## Arabidopsis thaliana CCP1, AT2G34560 protein

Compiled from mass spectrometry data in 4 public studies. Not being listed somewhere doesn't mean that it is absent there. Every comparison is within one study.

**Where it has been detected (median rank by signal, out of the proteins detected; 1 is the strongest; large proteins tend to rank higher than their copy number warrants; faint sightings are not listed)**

• seed; #3000 of 7800 (1 study)

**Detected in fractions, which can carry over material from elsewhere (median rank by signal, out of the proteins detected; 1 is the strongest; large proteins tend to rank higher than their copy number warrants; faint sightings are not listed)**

• seed, polysomes; #370 of 5300 (1 study)
• seed, monosomes; #1900 of 6300 (1 study)

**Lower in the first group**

• rosette leaves of hydroponically grown Arabidopsis thaliana Col-0 plants | iron deficiency vs control | 1.5-fold (n=4)
• endogenous peptides extracted from leaves of 6-week-old Arabidopsis thaliana plants | top1top2 double knockout vs wild type Col-0 | 1.7-fold (n=3)
• seeds of Arabidopsis thaliana accession Cvi-0 | imbibed (48 h) vs after-ripened seeds, monosomal fraction | 1.9-fold (n=3)
• seeds of Arabidopsis thaliana accession Cvi-0 vs seeds of Arabidopsis thaliana accession Col-0 | Cvi-0 vs Col-0, imbibed seeds, monosomal fraction | 2.7-fold (n=3)
• seeds of Arabidopsis thaliana accession Cvi-0 vs seeds of Arabidopsis thaliana accession Col-0 | Cvi-0 vs Col-0, imbibed seeds, polysomal fraction | 2.1-fold (n=3)